**Bacteroides thetaiotaomicron TonB (BT_3896)**

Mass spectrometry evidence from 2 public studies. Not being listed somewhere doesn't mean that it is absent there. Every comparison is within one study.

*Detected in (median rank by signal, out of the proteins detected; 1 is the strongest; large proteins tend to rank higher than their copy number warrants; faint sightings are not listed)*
cultured cells [no. 1300 of 1900 (1 study)]

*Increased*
whole cells of Bacteroides thetaiotaomicron VPI-5482 | rokA (glucokinase) deletion vs wild type | quantified only in Δglk (n=5)

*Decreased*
Bacteroides thetaiotaomicron VPI-5482 cultures in minimal medium | yeast protein vs glucose as sole carbon source | quantified only in Glucose (n=3)
whole cells of Bacteroides thetaiotaomicron VPI-5482 | ppGpp0 in rokA deletion vs rokA deletion alone | 1.6× (n=5)